== Rattus norvegicus Serpini1 – Neuroserpin ==

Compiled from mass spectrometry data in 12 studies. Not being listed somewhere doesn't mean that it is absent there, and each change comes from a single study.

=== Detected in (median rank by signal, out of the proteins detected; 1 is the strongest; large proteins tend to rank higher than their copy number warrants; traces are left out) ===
• cerebrospinal fluid	no. 220 of 480 (1 study)
• neurointermediate lobe of pituitary	no. 1900 of 7400 (2 studies, 1600 to 2300)
• lateral septum	no. 2300 of 3800 (1 study)
• hippocampus	no. 3600 of 8500 (2 studies, 3400 to 3800)
• frontal cortex	no. 3000 of 4800 (1 study)
• medial prefrontal cortex	no. 3100 of 4500 (1 study)
• INS-1E cells	no. 6300 of 10000 (1 study)

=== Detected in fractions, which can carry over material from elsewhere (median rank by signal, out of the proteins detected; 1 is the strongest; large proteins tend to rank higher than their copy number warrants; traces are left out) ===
• cultured neuronal cells, culture medium	no. 350 of 2900 (1 study)
• PC12 cells, culture medium	no. 460 of 1900 (1 study)

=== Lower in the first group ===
• thapsigargin 200 nM (16 h) vs untreated [rat INS-1E insulinoma cells]: 1.9× (n=2)
• thapsigargin 200 nM (24 h) vs untreated [rat INS-1E insulinoma cells]: 1.9× (n=2)

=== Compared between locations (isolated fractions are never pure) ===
• membrane fraction vs total lysate [Rattus norvegicus INS-1E cells]: 1.6× higher (n=3)